Porin (BT_0328) in Bacteroides thetaiotaomicron

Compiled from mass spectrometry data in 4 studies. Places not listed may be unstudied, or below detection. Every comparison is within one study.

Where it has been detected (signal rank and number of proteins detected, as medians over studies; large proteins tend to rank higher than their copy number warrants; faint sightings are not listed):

- cultured cells — #760 of 2200 (1 study)

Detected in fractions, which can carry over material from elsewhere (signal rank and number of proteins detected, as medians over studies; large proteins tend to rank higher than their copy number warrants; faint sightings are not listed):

- cultured cells, membranes — #480 of 3200 (1 study)

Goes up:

- Bacteroides thetaiotaomicron VPI-5482 cultures in minimal medium | egg-white protein vs glucose as sole carbon source | 2.6× (n=3)
- outer membrane vesicles from cultures of Bacteroides thetaiotaomicron VPI-5482 | glucose-6-phosphate dehydrogenase (BT1221) deletion vs wild type | 2.4× (n=5)